PF3D7_0606900 (Glutaredoxin-like protein), Plasmodium falciparum

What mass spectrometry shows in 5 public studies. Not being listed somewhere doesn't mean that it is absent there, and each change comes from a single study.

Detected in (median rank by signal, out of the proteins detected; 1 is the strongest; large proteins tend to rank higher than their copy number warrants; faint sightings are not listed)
stage V gametocytes; rank 420 of 2300 (1 study)
cultured cells; rank 680 of 3800 (2 studies, 660 to 690)
asexual blood stage (Plasmodium falciparum with Homo sapiens); rank 980 of 5900 (1 study)
cultured cells (Plasmodium falciparum with Homo sapiens); rank 1300 of 2500 (1 study)
gametocytes; rank 2200 of 4300 (1 study)